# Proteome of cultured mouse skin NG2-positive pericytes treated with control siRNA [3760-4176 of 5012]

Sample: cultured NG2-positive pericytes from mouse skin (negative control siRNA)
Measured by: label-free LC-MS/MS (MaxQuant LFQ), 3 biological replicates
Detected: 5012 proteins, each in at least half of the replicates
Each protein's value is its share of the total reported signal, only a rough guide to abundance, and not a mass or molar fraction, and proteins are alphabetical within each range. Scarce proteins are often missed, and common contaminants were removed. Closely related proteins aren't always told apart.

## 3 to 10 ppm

| gene | protein |
| --- | --- |
| Aar2 | Protein AAR2 homolog |
| Aarsd1 | Alanyl-tRNA editing protein Aarsd1 |
| Abat | 4-aminobutyrate aminotransferase, mitochondrial |
| Abitram | Protein Abitram |
| Acp5 | Tartrate-resistant acid phosphatase type 5 |
| Ado | 2-aminoethanethiol dioxygenase |
| Afg3l1 | Mitochondrial inner membrane m-AAA protease component AFG3L1 |
| Ahctf1 | Protein ELYS |
| Akap8 | A-kinase anchor protein 8 |
| Akr1c18 | Aldo-keto reductase family 1 member C18 |
| Akt3 | RAC-gamma serine/threonine-protein kinase |
| Aldh16a1 | Aldehyde dehydrogenase family 16 member A1 |
| Aldh1a3 | Retinaldehyde dehydrogenase 3 |
| Alg1 | Chitobiosyldiphosphodolichol beta-mannosyltransferase |
| Ammecr1 | Nuclear protein AMMECR1 |
| Ankib1 | Ankyrin repeat and IBR domain-containing protein 1 |
| Ap1g2 | AP-1 complex subunit gamma-like 2 |
| Apobec3 | DNA dC->dU-editing enzyme APOBEC-3 |
| Appl2 | DCC-interacting protein 13-beta |
| Arfip2 | Arfaptin-2 |
| Arhgef10 | Rho guanine nucleotide exchange factor 10 |
| Arl2 | ADP-ribosylation factor-like protein 2 |
| Arl6 | ADP-ribosylation factor-like protein 6 |
| Arln | Sarcoplasmic/endoplasmic reticulum calcium ATPase regulator ARLN |
| Armc6 | Armadillo repeat-containing protein 6 |
| Armc8 | Armadillo repeat-containing protein 8 |
| Armcx2 | Armadillo repeat-containing X-linked protein 2 |
| Armt1 | Damage-control phosphatase ARMT1 |
| Arxes2/Arxes1 | Adipocyte-related X-chromosome expressed sequence 2 |
| Atp1a4 | Sodium/potassium-transporting ATPase subunit alpha-4 |
| Atp1b1 | Sodium/potassium-transporting ATPase subunit beta-1 |
| Atp6v1f | V-type proton ATPase subunit F |
| Auh | Methylglutaconyl-CoA hydratase, mitochondrial |
| Bccip | BRCA2 and CDKN1A-interacting protein |
| Bcl10 | B-cell lymphoma/leukemia 10 |
| Bloc1s3 | Biogenesis of lysosome-related organelles complex 1 subunit 3 |
| Bloc1s6 | Biogenesis of lysosome-related organelles complex 1 subunit 6 |
| Bmper | BMP-binding endothelial regulator protein |
| Bnip2 | BCL2/adenovirus E1B 19 kDa protein-interacting protein 2 |
| C1qtnf5 | Complement C1q tumor necrosis factor-related protein 5 |
| C3 | Complement C3 |
| Cant1 | Soluble calcium-activated nucleotidase 1 |
| Casp12 | Caspase-12 |
| Ccdc102a | Coiled-coil domain-containing protein 102A |
| Ccdc127 | Coiled-coil domain-containing protein 127 |
| Ccdc186 | Coiled-coil domain-containing protein 186 |
| Ccdc43 | Coiled-coil domain-containing protein 43 |
| Ccdc80 | Coiled-coil domain-containing protein 80 |
| Cd109 | CD109 antigen |
| Cd1d1/Cd1d2 | Antigen-presenting glycoprotein CD1d1 |
| Cd80 | T-lymphocyte activation antigen CD80 |
| Cdc37l1 | Hsp90 co-chaperone Cdc37-like 1 |
| Cdk12 | Cyclin-dependent kinase 12 |
| Cdk13 | Cyclin-dependent kinase 13 |
| Cdk9 | Cyclin-dependent kinase 9 |
| Cdkal1 | Threonylcarbamoyladenosine tRNA methylthiotransferase |
| Cdkn1a | Cyclin-dependent kinase inhibitor 1 |
| Cdkn2a | Cyclin-dependent kinase inhibitor 2A |
| Cep170b | Centrosomal protein of 170 kDa protein B |
| Cers5 | Ceramide synthase 5 |
| Cfap20 | Cilia- and flagella-associated protein 20 |
| Chac2 | Putative glutathione-specific gamma-glutamylcyclotransferase 2 |
| Chmp7 | Charged multivesicular body protein 7 |
| Chst11 | Carbohydrate sulfotransferase 11 |
| Chuk | Inhibitor of nuclear factor kappa-B kinase subunit alpha |
| Cirbp | Cold-inducible RNA-binding protein |
| Coa3 | Cytochrome c oxidase assembly factor 3 homolog, mitochondrial |
| Col2a1 | Collagen alpha-1(II) chain |
| Commd4 | COMM domain-containing protein 4 |
| Commd6 | COMM domain-containing protein 6 |
| Coro7 | Coronin-7 |
| Cpeb4 | Cytoplasmic polyadenylation element-binding protein 4 |
| Crabp2 | Cellular retinoic acid-binding protein 2 |
| Cryl1 | Lambda-crystallin homolog |
| Csnk1g1 | Casein kinase I isoform gamma-1 |
| Ctc1 | CST complex subunit CTC1 |
| Cwc27 | Spliceosome-associated protein CWC27 homolog |
| Cyfip2 | Cytoplasmic FMR1-interacting protein 2 |
| Daxx | Death domain-associated protein 6 |
| Dcbld2 | Discoidin, CUB and LCCL domain-containing protein 2 |
| Dcxr | L-xylulose reductase |
| Ddhd2 | Triacylglycerol hydrolase DDHD2 |
| Ddx24 | ATP-dependent RNA helicase DDX24 |
| Ddx54 | ATP-dependent RNA helicase DDX54 |
| Dennd5a | DENN domain-containing protein 5A |
| Dhps | Deoxyhypusine synthase |
| Dhrsx | Polyprenol dehydrogenase |
| Dhx57 | Putative ATP-dependent RNA helicase DHX57 |
| Dip2b | Disco-interacting protein 2 homolog B |
| Dis3l2 | DIS3-like exonuclease 2 |
| Dnaaf10 | Dynein axonemal assembly factor 10 |
| Dnase2 | Deoxyribonuclease-2-alpha |
| Dph5 | Diphthine methyl ester synthase |
| Dpy30 | Protein dpy-30 homolog |
| Dr1 | Protein Dr1 |
| Dtnb | Dystrobrevin beta |
| Dtymk | Thymidylate kinase |
| Dus3l | tRNA-dihydrouridine(47) synthase [NAD(P)(+)]-like |
| Dusp12 | Dual specificity protein phosphatase 12 |
| Dvl2/Dvl3 | Segment polarity protein dishevelled homolog DVL-2 |
| Ecd | Protein ecdysoneless homolog |
| Edem3 | ER degradation-enhancing alpha-mannosidase-like protein 3 |
| Egln1 | Egl nine homolog 1 |
| Ehd3 | EH domain-containing protein 3 |
| Ehhadh | Peroxisomal bifunctional enzyme |
| Eloa | Elongin-A |
| Emg1 | Ribosomal RNA small subunit methyltransferase NEP1 |
| Endog | Endonuclease G, mitochondrial |
| Ensa | Alpha-endosulfine |
| Entpd5 | Ectonucleoside triphosphate diphosphohydrolase 5 |
| Eola1 | Protein EOLA1 |
| Ermp1 | Endoplasmic reticulum metallopeptidase 1 |
| Etnk1 | Ethanolamine kinase 1 |
| Ext1 | Exostosin-1 |
| Fads2 | Acyl-CoA 6-desaturase |
| Faim | Fas apoptotic inhibitory molecule 1 |
| Fam20b | Glycosaminoglycan xylosylkinase |
| Fbxl20 | F-box/LRR-repeat protein 20 |
| Fbxo3 | F-box only protein 3 |
| Fbxo7 | F-box only protein 7 |
| Filip1l | Filamin A-interacting protein 1-like |
| Flad1 | FAD synthase |
| Fmnl3 | Formin-like protein 3 |
| Fpgs | Folylpolyglutamate synthase, mitochondrial |
| Fto | Alpha-ketoglutarate-dependent dioxygenase FTO |
| Fyn | Tyrosine-protein kinase Fyn |
| G6pc3 | Glucose-6-phosphatase 3 |
| Galns | N-acetylgalactosamine-6-sulfatase |
| Gas6 | Growth arrest-specific protein 6 |
| Gatad2b | Transcriptional repressor p66-beta |
| Gfer | FAD-linked sulfhydryl oxidase ALR |
| Ggact | Gamma-glutamylaminecyclotransferase |
| Ghdc | GH3 domain-containing protein |
| Gk | Glycerol kinase |
| Gmpr | GMP reductase 1 |
| Gng2 | Guanine nucleotide-binding protein G(I)/G(S)/G(O) subunit gamma-2 |
| Gnl2 | Nucleolar GTP-binding protein 2 |
| Golga7 | Golgin subfamily A member 7 |
| Gpr39 | G-protein coupled receptor 39 |
| Grsf1 | G-rich sequence factor 1 |
| Gtf2e2 | General transcription factor IIE subunit 2 |
| Gxylt1 | Glucoside xylosyltransferase 1 |
| Heatr3 | HEAT repeat-containing protein 3 |
| Hebp1 | Heme-binding protein 1 |
| Herc6 | E3 ISG15--protein ligase Herc6 |
| Hgh1 | Protein HGH1 homolog |
| Hgsnat | Heparan-alpha-glucosaminide N-acetyltransferase |
| Hmgn5 | High mobility group nucleosome-binding domain-containing protein 5 |
| Hsd17b8 | (3R)-3-hydroxyacyl-CoA dehydrogenase |
| Hspa12b | Heat shock 70 kDa protein 12B |
| Hspbap1 | HSPB1-associated protein 1 |
| Hycc1 | Hyccin |
| Ifi44 | Interferon-induced protein 44 |
| Ifrd1 | Interferon-related developmental regulator 1 |
| Igf1r | Insulin-like growth factor 1 receptor |
| Ik | Protein Red |
| Il1rn | Interleukin-1 receptor antagonist protein |
| Ilkap | Integrin-linked kinase-associated serine/threonine phosphatase 2C |
| Imp3 | U3 small nucleolar ribonucleoprotein protein IMP3 |
| Ints2 | Integrator complex subunit 2 |
| Ints4 | Integrator complex subunit 4 |
| Ints5 | Integrator complex subunit 5 |
| Ints7 | Integrator complex subunit 7 |
| Iqgap2 | Ras GTPase-activating-like protein IQGAP2 |
| Irak3 | Interleukin-1 receptor-associated kinase 3 |
| Itga7 | Integrin alpha-7 |
| Itpk1 | Inositol-tetrakisphosphate 1-kinase |
| Itpr2 | Inositol 1,4,5-trisphosphate-gated calcium channel ITPR2 |
| Kct2 | Keratinocyte-associated transmembrane protein 2 |
| Kif1b | Kinesin-like protein KIF1B |
| Kif4 | Chromosome-associated kinesin KIF4 |
| Kifap3 | Kinesin-associated protein 3 |
| Klhl9 | Kelch-like protein 9 |
| Lamtor4 | Ragulator complex protein LAMTOR4 |
| Layn | Layilin |
| Ldah | Lipid droplet-associated hydrolase |
| Ldlrap1 | Low density lipoprotein receptor adapter protein 1 |
| Lgals8 | Galectin-8 |
| Limk1 | LIM domain kinase 1 |
| Lonp2 | Lon protease homolog 2, peroxisomal |
| Lrrc20 | Leucine-rich repeat-containing protein 20 |
| Lrrc8d | Volume-regulated anion channel subunit LRRC8D |
| Lrrn4 | Leucine-rich repeat neuronal protein 4 |
| Lsm14a | Protein LSM14 homolog A |
| Luc7l | Putative RNA-binding protein Luc7-like 1 |
| Lyar | Cell growth-regulating nucleolar protein |
| Lyrm4 | LYR motif-containing protein 4 |
| Mab21l2/Mab21l1 | Protein mab-21-like 2 |
| Maea | E3 ubiquitin-protein transferase MAEA |
| Maip1 | m-AAA protease-interacting protein 1, mitochondrial |
| Map2k7 | Dual specificity mitogen-activated protein kinase kinase 7 |
| Mapk7 | Mitogen-activated protein kinase 7 |
| Marcksl1 | MARCKS-related protein |
| Meak7 | MTOR-associated protein MEAK7 |
| Med22 | Mediator of RNA polymerase II transcription subunit 22 |
| Med30 | Mediator of RNA polymerase II transcription subunit 30 |
| Mettl9 | Protein-L-histidine N-pros-methyltransferase |
| Mfap5 | Microfibrillar-associated protein 5 |
| Mgst3 | Glutathione S-transferase 3, mitochondrial |
| Mlf2 | Myeloid leukemia factor 2 |
| Mlycd | Malonyl-CoA decarboxylase, mitochondrial |
| Morc3 | MORC family CW-type zinc finger protein 3 |
| Mrpl10 | Large ribosomal subunit protein uL10m |
| Mrpl16 | Large ribosomal subunit protein uL16m |
| Mrpl3 | Large ribosomal subunit protein uL3m |
| Mrpl38 | Large ribosomal subunit protein mL38 |
| Mrpl46 | Large ribosomal subunit protein mL46 |
| Mrpl52 | Large ribosomal subunit protein mL52 |
| Mrpl58 | Large ribosomal subunit protein mL62 |
| Mrps11 | Small ribosomal subunit protein uS11m |
| Mrps17 | Small ribosomal subunit protein uS17m |
| Mrps28 | Small ribosomal subunit protein bS1m |
| Mrps31 | Small ribosomal subunit protein mS31 |
| Mrps7 | Small ribosomal subunit protein uS7m |
| Mrtfb | Myocardin-related transcription factor B |
| Mtmr1 | Phosphatidylinositol-3-phosphate phosphatase MTMR1 |
| Mtmr12 | Myotubularin-related protein 12 |
| Mtnd1 | NADH-ubiquinone oxidoreductase chain 1 |
| Mtpap | Poly(A) RNA polymerase, mitochondrial |
| Mvk | Mevalonate kinase |
| Myo18a | Unconventional myosin-XVIIIa |
| Naa11 | N-alpha-acetyltransferase 11 |
| Naa38 | N-alpha-acetyltransferase 38, NatC auxiliary subunit |
| Ncaph | Condensin complex subunit 2 |
| Ncor2 | Nuclear receptor corepressor 2 |
| Ndn | Necdin |
| Ndufa4l2 | NADH dehydrogenase [ubiquinone] 1 alpha subcomplex subunit 4-like 2 |
| Ndufa7 | NADH dehydrogenase [ubiquinone] 1 alpha subcomplex subunit 7 |
| Ndufv3 | NADH dehydrogenase [ubiquinone] flavoprotein 3, mitochondrial |
| Nectin1 | Nectin-1 |
| Nectin3 | Nectin-3 |
| Nedd1 | Protein NEDD1 |
| Nfix | Nuclear factor 1 X-type |
| Nherf2 | Na(+)/H(+) exchange regulatory cofactor NHE-RF2 |
| Nol10 | Nucleolar protein 10 |
| Nol11 | Nucleolar protein 11 |
| Nol3 | Nucleolar protein 3 |
| Nop10 | H/ACA ribonucleoprotein complex subunit 3 |
| Ntan1 | Protein N-terminal asparagine amidohydrolase |
| Nudt16l1 | Tudor-interacting repair regulator protein |
| Obsl1 | Obscurin-like protein 1 |
| Osbpl2 | Oxysterol-binding protein-related protein 2 |
| Pak1ip1 | p21-activated protein kinase-interacting protein 1 |
| Papola | Poly(A) polymerase alpha |
| Parg | Poly(ADP-ribose) glycohydrolase |
| Parn | Poly(A)-specific ribonuclease PARN |
| Patl1 | Protein PAT1 homolog 1 |
| Pcbd2 | Pterin-4-alpha-carbinolamine dehydratase 2 |
| Pccb | Propionyl-CoA carboxylase beta chain, mitochondrial |
| Pdpr | Pyruvate dehydrogenase phosphatase regulatory subunit, mitochondrial |
| Pdzd11 | PDZ domain-containing protein 11 |
| Pdzd8 | PDZ domain-containing protein 8 |
| Pelo | Protein pelota homolog |
| Pfkfb4 | 6-phosphofructo-2-kinase/fructose-2,6-bisphosphatase 4 |
| Phactr4 | Phosphatase and actin regulator 4 |
| Phax | Phosphorylated adapter RNA export protein |
| Phykpl | 5-phosphohydroxy-L-lysine phospho-lyase |
| Pign | GPI ethanolamine phosphate transferase 1 |
| Pik3r1 | Phosphatidylinositol 3-kinase regulatory subunit alpha |
| Pkd2 | Polycystin-2 |
| Pld1 | Phospholipase D1 |
| Plekhg3 | Pleckstrin homology domain-containing family G member 3 |
| Pola1 | DNA polymerase alpha catalytic subunit |
| Poldip3 | Polymerase delta-interacting protein 3 |
| Polr1d | DNA-directed RNA polymerases I and III subunit RPAC2 |
| Polr1g | DNA-directed RNA polymerase I subunit RPA34 |
| Polr2c | DNA-directed RNA polymerase II subunit RPB3 |
| Polr2j | DNA-directed RNA polymerase II subunit RPB11 |
| Ppcs | Phosphopantothenate--cysteine ligase |
| Ppfia3 | Liprin-alpha-3 |
| Ppp2r2d | Serine/threonine-protein phosphatase 2A 55 kDa regulatory subunit B delta isoform |
| Pqbp1 | Polyglutamine-binding protein 1 |
| Procr | Endothelial protein C receptor |
| Prpf38b | Pre-mRNA-splicing factor 38B |
| Prpf39 | Pre-mRNA-processing factor 39 |
| Prxl2b | Prostamide/prostaglandin F synthase |
| Pten | Phosphatidylinositol 3,4,5-trisphosphate 3-phosphatase and dual-specificity protein phosphatase PTEN |
| Ptpn14 | Tyrosine-protein phosphatase non-receptor type 14 |
| Ptprg | Receptor-type tyrosine-protein phosphatase gamma |
| Ptrhd1 | Putative peptidyl-tRNA hydrolase PTRHD1 |
| Pwp2 | Periodic tryptophan protein 2 homolog |
| Pxk | PX domain-containing protein kinase-like protein |
| Pym1 | Partner of Y14 and mago |
| Q5EBG8 | Uncharacterized protein C1orf50 homolog |
| Qtrt1 | Queuine tRNA-ribosyltransferase catalytic subunit 1 |
| Qtrt2 | Queuine tRNA-ribosyltransferase accessory subunit 2 |
| Rab33b | Ras-related protein Rab-33B |
| Rab43 | Ras-related protein Rab-43 |
| Rad23a | UV excision repair protein RAD23 homolog A |
| Rasa4 | Ras GTPase-activating protein 4 |
| Rbm10 | RNA-binding protein 10 |
| Rbm27 | RNA-binding protein 27 |
| Rbm4/Rbm4b | RNA-binding protein 4 |
| Rbm45 | RNA-binding protein 45 |
| Rbpj | Recombining binding protein suppressor of hairless |
| Rcor1 | REST corepressor 1 |
| Rem1 | GTP-binding protein REM 1 |
| Reps1 | RalBP1-associated Eps domain-containing protein 1 |
| Rex1bd | Required for excision 1-B domain-containing protein |
| Rfc2 | Replication factor C subunit 2 |
| Rfc4 | Replication factor C subunit 4 |
| Rfc5 | Replication factor C subunit 5 |
| Rhob | Rho-related GTP-binding protein RhoB |
| Rhod | Rho-related GTP-binding protein RhoD |
| Rhot2 | Mitochondrial Rho GTPase 2 |
| Rin1 | Ras and Rab interactor 1 |
| Rmc1 | Regulator of MON1-CCZ1 complex |
| Rmdn2 | Regulator of microtubule dynamics protein 2 |
| Rnase4 | Ribonuclease 4 |
| Rnaset2b/Rnaset2a | Ribonuclease T2-B |
| Rnf14 | E3 ubiquitin-protein ligase RNF14 |
| Rnf20 | E3 ubiquitin-protein ligase BRE1A |
| Rpl7l1 | Large ribosomal subunit protein uL30-like 1 |
| Rprd1a | Regulation of nuclear pre-mRNA domain-containing protein 1A |
| Rrp1 | Ribosomal RNA processing protein 1 homolog A |
| Rrp7a | Ribosomal RNA-processing protein 7 homolog A |
| Runx2 | Runt-related transcription factor 2 |
| Sash1 | SAM and SH3 domain-containing protein 1 |
| Sbf2 | Myotubularin-related protein 13 |
| Scaf8 | SR-related and CTD-associated factor 8 |
| Scyl3 | Protein-associating with the carboxyl-terminal domain of ezrin |
| Sdc2 | Syndecan-2 |
| Senp3 | Sentrin-specific protease 3 |
| Sesn2 | Sestrin-2 |
| Shmt1 | Serine hydroxymethyltransferase, cytosolic |
| Sidt2 | SID1 transmembrane family member 2 |
| Sipa1 | Signal-induced proliferation-associated protein 1 |
| Slc16a1 | Monocarboxylate transporter 1 |
| Slc30a9 | Proton-coupled zinc antiporter SLC30A9, mitochondrial |
| Slc35a2 | UDP-galactose translocator |
| Slfn9 | Schlafen family member 9 |
| Slirp | SRA stem-loop-interacting RNA-binding protein, mitochondrial |
| Sltm | SAFB-like transcription modulator |
| Smarcad1 | SWI/SNF-related matrix-associated actin-dependent regulator of chromatin subfamily A containing DEAD/H box 1 |
| Smarcb1 | SWI/SNF-related matrix-associated actin-dependent regulator of chromatin subfamily B member 1 |
| Smdt1 | Essential MCU regulator, mitochondrial |
| Smg9 | Nonsense-mediated mRNA decay factor SMG9 |
| Smtn | Smoothelin |
| Snapin | SNARE-associated protein Snapin |
| Sos1 | Son of sevenless homolog 1 |
| Spryd4 | SPRY domain-containing protein 4 |
| Srsf4 | Serine/arginine-rich splicing factor 4 |
| St3gal1 | CMP-N-acetylneuraminate-beta-galactosamide-alpha-2,3-sialyltransferase 1 |
| Stard13 | StAR-related lipid transfer protein 13 |
| Stk11 | Serine/threonine-protein kinase STK11 |
| Stk4 | Serine/threonine-protein kinase 4 |
| Stx16 | Syntaxin-16 |
| Surf1 | Surfeit locus protein 1 |
| Sypl1 | Synaptophysin-like protein 1 |
| Tacc1 | Transforming acidic coiled-coil-containing protein 1 |
| Taco1 | Translational activator of cytochrome c oxidase 1 |
| Tango2 | Transport and Golgi organization 2 homolog |
| Tapbpl | Tapasin-related protein |
| Tapt1 | Transmembrane anterior posterior transformation protein 1 |
| Tbc1d23 | TBC1 domain family member 23 |
| Tcf25 | Ribosome quality control complex subunit TCF25 |
| Tead1 | Transcriptional enhancer factor TEF-1 |
| Thada | tRNA (32-2'-O)-methyltransferase regulator THADA |
| Thoc6 | THO complex subunit 6 homolog |
| Thoc7 | THO complex subunit 7 homolog |
| Timm17a | Mitochondrial import inner membrane translocase subunit Tim17-A |
| Timm23 | Mitochondrial import inner membrane translocase subunit Tim23 |
| Timp3 | Metalloproteinase inhibitor 3 |
| Tmbim1 | Protein lifeguard 3 |
| Tmcc3 | Transmembrane and coiled-coil domain protein 3 |
| Tmco3 | Transmembrane and coiled-coil domain-containing protein 3 |
| Tmem115 | Transmembrane protein 115 |
| Tmem168 | Transmembrane protein 168 |
| Tmem175 | Endosomal/lysosomal proton channel TMEM175 |
| Tmem237 | Transmembrane protein 237 |
| Tmem63a | Mechanosensitive cation channel TMEM63A |
| Tns2 | Tensin-2 |
| Tpm2 | Tropomyosin beta chain |
| Tpmt | Thiopurine S-methyltransferase |
| Trappc1 | Trafficking protein particle complex subunit 1 |
| Trappc10 | Trafficking protein particle complex subunit 10 |
| Trim26 | Tripartite motif-containing protein 26 |
| Trim34a/Trim34b | E3 ubiquitin-protein ligase TRIM34A |
| Trim56 | E3 ubiquitin-protein ligase TRIM56 |
| Trmt1 | tRNA (guanine(26)-N(2))-dimethyltransferase |
| Trmt2a | tRNA (uracil-5-)-methyltransferase homolog A |
| Trmu | Mitochondrial tRNA-specific 2-thiouridylase 1 |
| Tsc2 | Tuberin |
| Ttc27 | Tetratricopeptide repeat protein 27 |
| Tusc3 | Dolichyl-diphosphooligosaccharide--protein glycosyltransferase subunit TUSC3 |
| Txndc15 | Thioredoxin domain-containing protein 15 |
| Txnl4a | Thioredoxin-like protein 4A |
| Txnrd2 | Thioredoxin reductase 2, mitochondrial |
| Ubap1 | Ubiquitin-associated protein 1 |
| Ubr3 | E3 ubiquitin-protein ligase UBR3 |
| Ugcg | Ceramide glucosyltransferase |
| Unc5b | Netrin receptor UNC5B |
| Uprt | Uracil phosphoribosyltransferase homolog |
| Uqcc1 | Ubiquinol-cytochrome c reductase complex assembly factor 1 |
| Urb1 | Nucleolar pre-ribosomal-associated protein 1 |
| Utp3 | Something about silencing protein 10 |
| Vasn | Vasorin |
| Vcan | Versican core protein |
| Vhl | von Hippel-Lindau disease tumor suppressor |
| Vipas39 | Spermatogenesis-defective protein 39 homolog |
| Vmp1 | Vacuole membrane protein 1 |
| Wapl | Wings apart-like protein homolog |
| Wbp11 | WW domain-binding protein 11 |
| Wbp2 | WW domain-binding protein 2 |
| Wdr35 | WD repeat-containing protein 35 |
| Wdr46 | WD repeat-containing protein 46 |
| Wdr55 | WD repeat-containing protein 55 |
| Xpo6 | Exportin-6 |
| Yars2 | Tyrosine--tRNA ligase, mitochondrial |
| Yrdc | Threonylcarbamoyl-AMP synthase |
| Ythdc2 | 3'-5' RNA helicase YTHDC2 |
| Zbtb20 | Zinc finger and BTB domain-containing protein 20 |
| Zc2hc1a | Zinc finger C2HC domain-containing protein 1A |
| Zc3h11a | Zinc finger CCCH domain-containing protein 11A |
| Zdhhc13 | Palmitoyltransferase ZDHHC13 |
| Znf638 | Zinc finger protein 638 |
| Znrd2 | Protein ZNRD2 |